Small-molecule panel in urine of healthy adult men (Homo sapiens), GC-TOF MS

Urine was collected from healthy adult men who served as the untreated reference in a study of how the antidiabetic drug metformin affects the gut microbiome and host metabolism. Metabolites were extracted and measured by gas chromatography–time-of-flight mass spectrometry after electron ionization.

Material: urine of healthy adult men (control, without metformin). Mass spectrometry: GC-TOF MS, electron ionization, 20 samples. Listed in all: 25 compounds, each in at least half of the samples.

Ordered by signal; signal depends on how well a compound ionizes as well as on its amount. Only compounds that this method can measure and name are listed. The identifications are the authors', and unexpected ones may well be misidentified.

• Glycine
• Galactose
• Pyroglutamic acid
• Glycolic acid
• Alanine
• Serine
• 3-Hydroxyisobutyric acid
• Ribitol
• Hippuric acid
• 2,4-Dihydroxybutyric acid
• Lactic acid
• Lysine
• Threonine
• Glucuronic acid
• beta-Alanine
• Valine
• 2,3-Dihydroxybutyric acid
• Threonic acid
• 3,4-Dihydroxybutyric acid
• Phenylalanine
• scyllo-Inositol
• Ribonic acid
• Hypoxanthine
• 1,5-Anhydrosorbitol
• Glyceric acid

The list is a small panel of 25 compounds, mostly amino acids, sugars and short hydroxy acids, so abundant urinary solutes such as urea and creatinine are not part of it. Hippuric acid, a product of gut-microbial breakdown of dietary aromatic compounds conjugated with glycine in the liver, is included.